== CELE_F55B12.10 Thymosin beta-4 in Caenorhabditis elegans ==

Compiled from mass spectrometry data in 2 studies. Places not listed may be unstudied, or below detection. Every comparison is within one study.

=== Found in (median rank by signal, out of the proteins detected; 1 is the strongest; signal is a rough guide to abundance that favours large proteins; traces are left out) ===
- dauer larva	#1900 of 3100 (1 study)

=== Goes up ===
- whole adult C. elegans worms | daf-2(e1370) vs wild type, both at day 15 of adulthood | 22-fold (n=4)

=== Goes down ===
- whole daf-2(e1370) mutant Caenorhabditis elegans larvae | L3 larvae (exiting dauer) vs dauer larvae | quantified only in dauer (n=3)